## tyf Twenty-four, isoform B, Drosophila melanogaster

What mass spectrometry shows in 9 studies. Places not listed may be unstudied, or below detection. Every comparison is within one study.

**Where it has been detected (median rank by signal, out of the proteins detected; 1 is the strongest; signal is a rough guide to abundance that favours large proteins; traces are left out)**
S2R+ cells | no. 1100 of 4200 (1 study)
testis | no. 2100 of 5700 (1 study)
whole body | no. 2700 of 4900 (2 studies, 1100 to 4200)
prepupa | no. 3700 of 6900 (1 study)
larva | no. 3200 of 5100 (2 studies, 2900 to 3500)
head | no. 3600 of 5800 (2 studies, 3100 to 4100)

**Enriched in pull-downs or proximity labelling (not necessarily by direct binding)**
Golgi Mgat2-TurboID vs cytosolic V5-TurboID labeling — NeutrAvidin pull-downs of biotinylated proteins from fat body of Drosophila melanogaster larvae 6 h after wing imaginal disc ablation — 5.8× (n=3)
ER BirA*G3-ER vs cytosolic V5-TurboID labeling — NeutrAvidin pull-downs of biotinylated proteins from fat body of Drosophila melanogaster larvae 6 h after wing imaginal disc ablation — 20× (n=3)
Golgi Mgat2-TurboID vs lacZ without TurboID — NeutrAvidin pull-downs of biotinylated proteins from fat body of Drosophila melanogaster larvae 6 h after wing imaginal disc ablation — 2.4× (n=3)
Golgi Mgat2-TurboID vs cytosolic V5-TurboID labeling — NeutrAvidin pull-downs of biotinylated proteins from fat body of Drosophila melanogaster larvae 0 h after wing imaginal disc ablation — 5.1× (n=3)
ER BirA*G3-ER vs cytosolic V5-TurboID labeling — NeutrAvidin pull-downs of biotinylated proteins from fat body of Drosophila melanogaster larvae 0 h after wing imaginal disc ablation — 7.5× (n=3)
Vasa-GFP pull-down vs GFP alone — anti-GFP pull-downs from ovaries of transgenic Drosophila melanogaster flies — 9.1× (n=3)